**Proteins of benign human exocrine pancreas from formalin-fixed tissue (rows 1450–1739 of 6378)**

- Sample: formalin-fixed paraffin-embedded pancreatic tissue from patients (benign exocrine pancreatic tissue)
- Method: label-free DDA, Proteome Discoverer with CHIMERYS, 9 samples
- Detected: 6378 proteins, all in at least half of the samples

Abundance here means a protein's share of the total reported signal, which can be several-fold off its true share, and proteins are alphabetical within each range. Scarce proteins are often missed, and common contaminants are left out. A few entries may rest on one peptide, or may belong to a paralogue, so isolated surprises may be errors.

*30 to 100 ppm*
- sn-1-specific diacylglycerol lipase ABHD11 (ABHD11) [Q8NFV4]
- Lysophosphatidylserine lipase ABHD12 (ABHD12) [Q8N2K0]
- 3-ketoacyl-CoA thiolase, peroxisomal (ACAA1) [P09110]
- Apoptotic chromatin condensation inducer in the nucleus (ACIN1) [Q9UKV3]
- Acyl-coenzyme A thioesterase 13 (ACOT13) [Q9NPJ3]
- Long-chain-fatty-acid--CoA ligase 1 (ACSL1) [P33121]
- Acyl-coenzyme A synthetase ACSM3, mitochondrial (ACSM3) [Q53FZ2]
- Alpha-actinin-2 (ACTN2) [P35609]
- ADP-ribosylhydrolase ARH3 (ADPRS) [Q9NX46]
- Adenylosuccinate lyase (ADSL) [P30566]
- Aminoacyl tRNA synthase complex-interacting multifunctional protein 2 (AIMP2) [Q13155]
- CD166 antigen (ALCAM) [Q13740]
- Delta-1-pyrroline-5-carboxylate dehydrogenase, mitochondrial (ALDH4A1) [P30038]
- AP-1 complex subunit mu-1 (AP1M1) [Q9BXS5]
- AP-1 complex subunit mu-2 (AP1M2) [Q9Y6Q5]
- AP-3 complex subunit sigma-1 (AP3S1) [Q92572]
- Protein APCDD1 (APCDD1) [Q8J025]
- PRA1 family protein 3 (ARL6IP5) [O75915]
- Actin-related protein 2/3 complex subunit 3 (ARPC3) [O15145]
- Actin-related protein 2/3 complex subunit 5 (ARPC5) [O15511]
- ATP synthase F(1) complex subunit epsilon, mitochondrial (ATP5F1E) [P56381]
- V-type proton ATPase subunit C 1 (ATP6V1C1) [P21283]
- Methylglutaconyl-CoA hydratase, mitochondrial (AUH) [Q13825]
- 2-oxoisovalerate dehydrogenase subunit beta, mitochondrial (BCKDHB) [P21953]
- Mitochondrial chaperone BCS1 (BCS1L) [Q9Y276]
- BET1 homolog (BET1) [O15155]
- Bleomycin hydrolase (BLMH) [Q13867]
- 3'(2'),5'-bisphosphate nucleotidase 1 (BPNT1) [O95861]
- C4b-binding protein alpha chain (C4BPA) [P04003]
- Calcium/calmodulin-dependent protein kinase type II subunit delta (CAMK2D) [Q13557]
- Caprin-1 (CAPRIN1) [Q14444]
- Cystathionine beta-synthase (CBS) [P35520]
- Scavenger receptor cysteine-rich type 1 protein M130 (CD163) [Q86VB7]
- CD2-associated protein (CD2AP) [Q9Y5K6]
- CD44 antigen (CD44) [P16070]
- Hsp90 co-chaperone Cdc37 (CDC37) [Q16543]
- Serine/threonine-protein kinase MRCK beta (CDC42BPB) [Q9Y5S2]
- CDP-diacylglycerol--inositol 3-phosphatidyltransferase (CDIPT) [O14735]
- Chymotrypsin-like elastase family member 2B (CELA2B) [P08218]
- Complement factor B (CFB) [P00751]
- Cystic fibrosis transmembrane conductance regulator (CFTR) [P13569]
- Chromodomain-helicase-DNA-binding protein 3 (CHD3) [Q12873]
- Chromogranin-A (CHGA) [P10645]
- Charged multivesicular body protein 2a (CHMP2A) [O43633]
- Probable cytosolic iron-sulfur protein assembly protein CIAO1 (CIAO1) [O76071]
- CDGSH iron-sulfur domain-containing protein 2 (CISD2) [Q8N5K1]
- Cytoskeleton-associated protein 5 (CKAP5) [Q14008]
- Calsyntenin-1 (CLSTN1) [O94985]
- Calponin-1 (CNN1) [P51911]
- CCR4-NOT transcription complex subunit 1 (CNOT1) [A5YKK6]
- Cytochrome c oxidase assembly factor 3 homolog, mitochondrial (COA3) [Q9Y2R0]
- Bifunctional coenzyme A synthase (COASY) [Q13057]
- Cordon-bleu protein-like 1 (COBLL1) [Q53SF7]
- Conserved oligomeric Golgi complex subunit 6 (COG6) [Q9Y2V7]
- Collagen alpha-1(IV) chain (COL4A1) [P02462]
- COP9 signalosome complex subunit 6 (COPS6) [Q7L5N1]
- Carboxypeptidase D (CPD) [O75976]
- Copine-1 (CPNE1) [Q99829]
- Oxygen-dependent coproporphyrinogen-III oxidase, mitochondrial (CPOX) [P36551]
- Cleavage and polyadenylation specificity factor subunit 6 (CPSF6) [Q16630]
- Protein disulfide isomerase CRELD2 (CRELD2) [Q6UXH1]
- C-terminal-binding protein 1 (CTBP1) [Q13363]
- Lysosomal protective protein (CTSA) [P10619]
- Cullin-3 (CUL3) [Q13618]
- CYFIP-related Rac1 interactor B (CYRIB) [Q9NUQ9]
- Drebrin-like protein (DBNL) [Q9UJU6]
- Aromatic-L-amino-acid decarboxylase (DDC) [P20711]
- Sphingolipid delta(4)-desaturase DES1 (DEGS1) [O15121]
- Protein DEK (DEK) [P35659]
- Protein diaphanous homolog 1 (DIAPH1) [O60610]
- H/ACA ribonucleoprotein complex subunit DKC1 (DKC1) [O60832]
- DnaJ homolog subfamily C member 11 (DNAJC11) [Q9NVH1]
- DnaJ homolog subfamily C member 13 (DNAJC13) [O75165]
- Developmentally-regulated GTP-binding protein 1 (DRG1) [Q9Y295]
- Destrin (DSTN) [P60981]
- Cytoplasmic dynein 1 light intermediate chain 2 (DYNC1LI2) [O43237]
- Ethylmalonyl-CoA decarboxylase (ECHDC1) [Q9NTX5]
- Proteasome adapter and scaffold protein ECM29 (ECPAS) [Q5VYK3]
- Enhancer of mRNA-decapping protein 4 (EDC4) [Q6P2E9]
- Early endosome antigen 1 (EEA1) [Q15075]
- Eukaryotic translation initiation factor 1 (EIF1) [P41567]
- Translation initiation factor eIF2B subunit alpha (EIF2B1) [Q14232]
- Translation initiation factor eIF2B subunit beta (EIF2B2) [P49770]
- Eukaryotic translation initiation factor 3 subunit G (EIF3G) [O75821]
- Eukaryotic translation initiation factor 3 subunit M (EIF3M) [Q7L2H7]
- ELAV-like protein 1 (ELAVL1) [Q15717]
- Emerin (EMD) [P50402]
- Band 4.1-like protein 1 (EPB41L1) [Q9H4G0]
- Epithelial cell adhesion molecule (EPCAM) [P16422]
- RNA-binding protein EWS (EWSR1) [Q01844]
- Protein NOXP20 (FAM114A1) [Q8IWE2]
- Protein FAM114A2 (FAM114A2) [Q9NRY5]
- FERM, ARHGEF and pleckstrin domain-containing protein 1 (FARP1) [Q9Y4F1]
- F-box only protein 2 (FBXO2) [Q9UK22]
- Four and a half LIM domains protein 2 (FHL2) [Q14192]
- Mitochondrial fission 1 protein (FIS1) [Q9Y3D6]
- Leucine-rich repeat transmembrane protein FLRT3 (FLRT3) [Q9NZU0]
- Far upstream element-binding protein 3 (FUBP3) [Q96I24]
- 2-amino-3-ketobutyrate coenzyme A ligase, mitochondrial (GCAT) [O75600]
- Glutamate--cysteine ligase catalytic subunit (GCLC) [P48506]
- Glycerol kinase (GK) [P32189]
- Guanine nucleotide-binding protein G(i) subunit alpha-3 (GNAI3) [P08754]
- Guanine nucleotide-binding protein G(I)/G(S)/G(T) subunit beta-2 (GNB2) [P62879]
- Guanine nucleotide-binding protein G(I)/G(S)/G(O) subunit gamma-12 (GNG12) [Q9UBI6]
- Glucosamine 6-phosphate N-acetyltransferase (GNPNAT1) [Q96EK6]
- Glycerol-3-phosphate dehydrogenase 1-like protein (GPD1L) [Q8N335]
- GrpE protein homolog 1, mitochondrial (GRPEL1) [Q9HAV7]
- Glutathione synthetase (GSS) [P48637]
- Histone H2B type 1-A (H2BC1) [Q96A08]
- 3-hydroxyanthranilate 3,4-dioxygenase (HAAO) [P46952]
- Hemoglobin subunit gamma-1 (HBG1) [P69891]
- Homogentisate 1,2-dioxygenase (HGD) [Q93099]
- HLA class I histocompatibility antigen, A alpha chain (HLA-A) [P04439]
- HLA class II histocompatibility antigen, DRB1 beta chain (HLA-DRB1) [P01911]
- Hydroxymethylglutaryl-CoA lyase, mitochondrial (HMGCL) [P35914]
- Heme oxygenase 2 (HMOX2) [P30519]
- 4-hydroxy-2-oxoglutarate aldolase, mitochondrial (HOGA1) [Q86XE5]
- Heat shock-related 70 kDa protein 2 (HSPA2) [P54652]
- Heat shock protein 105 kDa (HSPH1) [Q92598]
- Putative hydroxypyruvate isomerase (HYI) [Q5T013]
- Interferon-induced transmembrane protein 3 (IFITM3) [Q01628]
- Cation-independent mannose-6-phosphate receptor (IGF2R) [P11717]
- Importin-4 (IPO4) [Q8TEX9]
- Importin-7 (IPO7) [O95373]
- Isochorismatase domain-containing protein 1 (ISOC1) [Q96CN7]
- Isochorismatase domain-containing protein 2 (ISOC2) [Q96AB3]
- Integrin beta-2 (ITGB2) [P05107]
- Integrin beta-4 (ITGB4) [P16144]
- Inter-alpha-trypsin inhibitor heavy chain H4 (ITIH4) [Q14624]
- Inositol 1,4,5-trisphosphate-gated calcium channel ITPR2 (ITPR2) [Q14571]
- KN motif and ankyrin repeat domain-containing protein 2 (KANK2) [Q63ZY3]
- Ladinin-1 (LAD1) [O00515]
- Lysosome-associated membrane glycoprotein 2 (LAMP2) [P13473]
- LIM domain and actin-binding protein 1 (LIMA1) [Q9UHB6]
- Lysophospholipid acyltransferase 5 (LPCAT3) [Q6P1A2]
- Lipoma-preferred partner (LPP) [Q93052]
- Putative RNA-binding protein Luc7-like 2 (LUC7L2) [Q9Y383]
- Acyl-protein thioesterase 1 (LYPLA1) [O75608]
- Acyl-protein thioesterase 2 (LYPLA2) [O95372]
- Lysophospholipase-like protein 1 (LYPLAL1) [Q5VWZ2]
- Dolichyl-diphosphooligosaccharide--protein glycosyltransferase subunit MAGT1 (MAGT1) [Q9H0U3]
- Alpha-mannosidase 2 (MAN2A1) [Q16706]
- Dual specificity mitogen-activated protein kinase kinase 2 (MAP2K2) [P36507]
- Dual specificity mitogen-activated protein kinase kinase 3 (MAP2K3) [P46734]
- Muscleblind-like protein 1 (MBNL1) [Q9NR56]
- Malignant T-cell-amplified sequence 1 (MCTS1) [Q9ULC4]
- NAD-dependent malic enzyme, mitochondrial (ME2) [P23368]
- Microfibril-associated glycoprotein 4 (MFAP4) [P55083]
- Microsomal glutathione S-transferase 1 (MGST1) [P10620]
- Glutathione S-transferase 3, mitochondrial (MGST3) [O14880]
- Methylmalonyl-CoA mutase, mitochondrial (MMUT) [P22033]
- Mortality factor 4-like protein 1 (MORF4L1) [Q9UBU8]
- Myeloperoxidase (MPO) [P05164]
- Myotubularin-related protein 11 (MTMR11) [A4FU01]
- Metaxin-2 (MTX2) [O75431]
- Mucin-1 (MUC1) [P15941]
- Myosin light chain kinase, smooth muscle (MYLK) [Q15746]
- Unconventional myosin-Va (MYO5A) [Q9Y4I1]
- Nucleosome assembly protein 1-like 4 (NAP1L4) [Q99733]
- NBAS subunit of NRZ tethering complex (NBAS) [A2RRP1]
- NADH dehydrogenase [ubiquinone] 1 alpha subcomplex subunit 13 (NDUFA13) [Q9P0J0]
- NADH dehydrogenase [ubiquinone] 1 alpha subcomplex subunit 5 (NDUFA5) [Q16718]
- NADH dehydrogenase [ubiquinone] 1 alpha subcomplex subunit 6 (NDUFA6) [P56556]
- NADH dehydrogenase [ubiquinone] 1 alpha subcomplex subunit 7 (NDUFA7) [O95182]
- NADH dehydrogenase [ubiquinone] 1 beta subcomplex subunit 9 (NDUFB9) [Q9Y6M9]
- NADH dehydrogenase [ubiquinone] iron-sulfur protein 6, mitochondrial (NDUFS6) [O75380]
- NADH dehydrogenase [ubiquinone] iron-sulfur protein 8, mitochondrial (NDUFS8) [O00217]
- Nexilin (NEXN) [Q0ZGT2]
- Nuclear transcription factor Y subunit gamma (NFYC) [Q13952]
- NIF3-like protein 1 (NIF3L1) [Q9GZT8]
- Nucleoside diphosphate kinase 3 (NME3) [Q13232]
- Nuclear protein localization protein 4 homolog (NPLOC4) [Q8TAT6]
- 5'-nucleotidase domain-containing protein 1 (NT5DC1) [Q5TFE4]
- Cancer-related nucleoside-triphosphatase (NTPCR) [Q9BSD7]
- Nucleobindin-1 (NUCB1) [Q02818]
- Nuclear pore complex protein Nup50 (NUP50) [Q9UKX7]
- Inositol polyphosphate 5-phosphatase OCRL (OCRL) [Q01968]
- Alpha-1-acid glycoprotein 2 (ORM2) [P19652]
- Succinyl-CoA:3-ketoacid coenzyme A transferase 1, mitochondrial (OXCT1) [P55809]
- Phosphofurin acidic cluster sorting protein 1 (PACS1) [Q6VY07]
- Palladin (PALLD) [Q8WX93]
- Protein PBDC1 (PBDC1) [Q9BVG4]
- 28 kDa heat- and acid-stable phosphoprotein (PDAP1) [Q13442]
- Protein RRP5 homolog (PDCD11) [Q14690]
- PDZ and LIM domain protein 1 (PDLIM1) [O00151]
- PDZ and LIM domain protein 4 (PDLIM4) [P50479]
- Xaa-Pro dipeptidase (PEPD) [P12955]
- Prefoldin subunit 2 (PFDN2) [Q9UHV9]
- Phosphoglucomutase-like protein 5 (PGM5) [Q15124]
- Phosphatidylinositol-binding clathrin assembly protein (PICALM) [Q13492]
- PITH domain-containing protein 1 (PITHD1) [Q9GZP4]
- Phosphatidylinositol transfer protein beta isoform (PITPNB) [P48739]
- Pleckstrin homology domain-containing family A member 5 (PLEKHA5) [Q9HAU0]
- Procollagen-lysine,2-oxoglutarate 5-dioxygenase 1 (PLOD1) [Q02809]
- Plexin-B2 (PLXNB2) [O15031]
- Phosphomevalonate kinase (PMVK) [Q15126]
- DNA-directed RNA polymerase II subunit RPB2 (POLR2B) [P30876]
- Peptidyl-prolyl cis-trans isomerase F, mitochondrial (PPIF) [P30405]
- Serine/threonine-protein phosphatase 2A 55 kDa regulatory subunit B alpha isoform (PPP2R2A) [P63151]
- Palmitoyl-protein thioesterase 1 (PPT1) [P50897]
- 5'-AMP-activated protein kinase subunit gamma-1 (PRKAG1) [P54619]
- cAMP-dependent protein kinase type I-alpha regulatory subunit (PRKAR1A) [P10644]
- Protein arginine N-methyltransferase 5 (PRMT5) [O14744]
- Prominin-1 (PROM1) [O43490]
- Pre-mRNA-processing factor 19 (PRPF19) [Q9UMS4]
- U4/U6 small nuclear ribonucleoprotein Prp4 (PRPF4) [O43172]
- Phosphoribosyl pyrophosphate synthase-associated protein 2 (PRPSAP2) [O60256]
- Peroxiredoxin-like 2A (PRXL2A) [Q9BRX8]
- Proteasome subunit beta type-8 (PSMB8) [P28062]
- 26S proteasome non-ATPase regulatory subunit 4 (PSMD4) [P55036]
- Prostaglandin reductase 1 (PTGR1) [Q14914]
- Rab11 family-interacting protein 1 (RAB11FIP1) [Q6WKZ4]
- Ras-related protein Rab-25 (RAB25) [P57735]
- Ras-related protein Rab-27A (RAB27A) [P51159]
- Rab-like protein 6 (RABL6) [Q3YEC7]
- DNA repair protein RAD50 (RAD50) [Q92878]
- Rap1 GTPase-activating protein 1 (RAP1GAP) [P47736]
- Histone-binding protein RBBP7 (RBBP7) [Q16576]
- RNA-binding protein 12 (RBM12) [Q9NTZ6]
- Regulator of chromosome condensation (RCC1) [P18754]
- Reticulocalbin-1 (RCN1) [Q15293]
- Retinol dehydrogenase 11 (RDH11) [Q8TC12]
- Regucalcin (RGN) [Q15493]
- Mitochondrial Rho GTPase 1 (RHOT1) [Q8IXI2]
- 2-iminobutanoate/2-iminopropanoate deaminase (RIDA) [P52758]
- E3 ubiquitin-protein ligase BRE1A (RNF20) [Q5VTR2]
- mRNA cap guanine-N(7) methyltransferase (RNMT) [O43148]
- RNA-binding protein with serine-rich domain 1 (RNPS1) [Q15287]
- Rho-associated protein kinase 1 (ROCK1) [Q13464]
- Large ribosomal subunit protein eL34 (RPL34) [P49207]
- Ribosomal protein uL3-like (RPL3L) [Q92901]
- Ribosomal protein S6 kinase alpha-3 (RPS6KA3) [P51812]
- Ras-related protein R-Ras (RRAS) [P10301]
- Reticulon-3 (RTN3) [O95197]
- Protein S100-A10 (S100A10) [P60903]
- SUMO-activating enzyme subunit 1 (SAE1) [Q9UBE0]
- Serine--tRNA ligase, mitochondrial (SARS2) [Q9NP81]
- Secretory carrier-associated membrane protein 2 (SCAMP2) [O15127]
- Secretagogin (SCGN) [O76038]
- Secernin-2 (SCRN2) [Q96FV2]
- Translocation protein SEC62 (SEC62) [Q99442]
- Septin-8 (SEPTIN8) [Q92599]
- Septin-9 (SEPTIN9) [Q9UHD8]
- Splicing factor 1 (SF1) [Q15637]
- Endophilin-B2 (SH3GLB2) [Q9NR46]
- Sedoheptulokinase (SHPK) [Q9UHJ6]
- Sucrase-isomaltase, intestinal (SI) [P14410]
- Superkiller complex protein 3 (SKIC3) [Q6PGP7]
- S-phase kinase-associated protein 1 (SKP1) [P63208]
- Mitochondrial adenyl nucleotide antiporter SLC25A24 (SLC25A24) [Q6NUK1]
- Acetyl-coenzyme A transporter 1 (SLC33A1) [O00400]
- Zinc transporter SLC39A7 (SLC39A7) [Q92504]
- U1 small nuclear ribonucleoprotein A (SNRPA) [P09012]
- U2 small nuclear ribonucleoprotein A' (SNRPA1) [P09661]
- Sorting nexin-12 (SNX12) [Q9UMY4]
- Sorting nexin-27 (SNX27) [Q96L92]
- Sorting nexin-3 (SNX3) [O60493]
- Sorting nexin-5 (SNX5) [Q9Y5X3]
- Spectrin beta chain, erythrocytic (SPTB) [P11277]
- Spectrin beta chain, non-erythrocytic 2 (SPTBN2) [O15020]
- Signal recognition particle 9 kDa protein (SRP9) [P49458]
- START domain-containing protein 10 (STARD10) [Q9Y365]
- Signal transducer and activator of transcription 1-alpha/beta (STAT1) [P42224]
- Stromal interaction molecule 1 (STIM1) [Q13586]
- Synaptopodin-2 (SYNPO2) [Q9UMS6]
- TAR DNA-binding protein 43 (TARDBP) [Q13148]
- Tax1-binding protein 3 (TAX1BP3) [O14907]
- Transcription elongation factor A protein 1 (TCEA1) [P23193]
- Tight junction protein 2 (TJP2) [Q9UDY2]
- Sigma intracellular receptor 2 (TMEM97) [Q5BJF2]
- 182 kDa tankyrase-1-binding protein (TNKS1BP1) [Q9C0C2]
- Toll-interacting protein (TOLLIP) [Q9H0E2]
- Target of Myb1 membrane trafficking protein (TOM1) [O60784]
- DNA topoisomerase 1 (TOP1) [P11387]
- Thiopurine S-methyltransferase (TPMT) [P51580]
- Tripeptidyl-peptidase 2 (TPP2) [P29144]
- Thyroid receptor-interacting protein 11 (TRIP11) [Q15643]
- Thioredoxin domain-containing protein 17 (TXNDC17) [Q9BRA2]
- Thymidine phosphorylase (TYMP) [P19971]
- Vacuolar protein sorting-associated protein 26A (VPS26A) [O75436]
- Vacuolar protein sorting-associated protein 33A (VPS33A) [Q96AX1]
- Vacuolar protein sorting-associated protein 4A (VPS4A) [Q9UN37]
- Vacuolar protein sorting-associated protein 4B (VPS4B) [O75351]
- Vacuolar protein sorting-associated protein 53 homolog (VPS53) [Q5VIR6]
- Vacuolar protein sorting-associated protein VTA1 homolog (VTA1) [Q9NP79]
- Exportin-7 (XPO7) [Q9UIA9]
- Exportin-T (XPOT) [O43592]
- 5'-3' exoribonuclease 2 (XRN2) [Q9H0D6]
- Synaptobrevin homolog YKT6 (YKT6) [O15498]
- CAAX prenyl protease 1 homolog (ZMPSTE24) [O75844]